**Oryza sativa petC, Cytochrome b6-f complex iron-sulfur subunit, chloroplastic [Q69S39]**

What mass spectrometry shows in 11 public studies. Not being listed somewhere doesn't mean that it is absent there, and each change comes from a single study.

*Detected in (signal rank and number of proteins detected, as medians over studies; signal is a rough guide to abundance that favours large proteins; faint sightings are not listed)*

- leaf (Oryza sativa with Schizotetranychus oryzae) — rank 23 of 510 (1 study)
- shoot — rank 170 of 4300 (1 study)
- shoot (Oryza sativa with Rhizoctonia solani) — rank 180 of 4300 (1 study)
- leaf — rank 200 of 4500 (8 studies, middle half 100 to 340)
- seedling — rank 370 of 4200 (1 study)
- leaf (Oryza sativa with Magnaporthe oryzae) — rank 690 of 2300 (1 study)

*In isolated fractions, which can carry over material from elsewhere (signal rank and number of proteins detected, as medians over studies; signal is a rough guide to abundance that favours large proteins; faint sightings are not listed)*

- chloroplasts, membranes — rank 36 of 440 (1 study)
- shoot, extracellular vesicles (Oryza sativa with Rhizoctonia solani) — rank 170 of 3300 (1 study)
- shoot, extracellular vesicles — rank 320 of 3900 (1 study)

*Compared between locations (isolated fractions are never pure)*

- seed vs leaf [Oryza sativa]: 11-fold lower (n=3)